Title: Tetratricopeptide repeat (TPR)-like superfamily protein (At5g02590), Arabidopsis thaliana

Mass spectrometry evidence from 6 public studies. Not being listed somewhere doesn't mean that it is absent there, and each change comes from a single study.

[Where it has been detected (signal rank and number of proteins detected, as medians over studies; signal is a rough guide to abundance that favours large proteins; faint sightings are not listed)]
• whole plant: rank 3200 of 8400 (2 studies, 2200 to 4200)
• seedling: rank 3000 of 5800 (3 studies, 2900 to 3300)

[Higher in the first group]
• gun1-101 clpc1 double mutant (20 days) vs wild type (11 days), in seedlings of Arabidopsis thaliana Col-0: quantified only in gun1 clpc1 double (n=3)
• nitrogen starvation vs control with nitrogen, in atg7 knockout, in Arabidopsis thaliana plants: 1.7x (n=4)
• carbon starvation vs control with carbon, in atg8 nine-gene mutant, in Arabidopsis thaliana plants: 2.1x (n=4)

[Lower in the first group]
• carbon starvation vs control with carbon, in Arabidopsis thaliana Col-0 plants: 2.7x (n=4)
• carbon starvation vs control with carbon, in atg5 knockout, in Arabidopsis thaliana plants: 2.3x (n=4)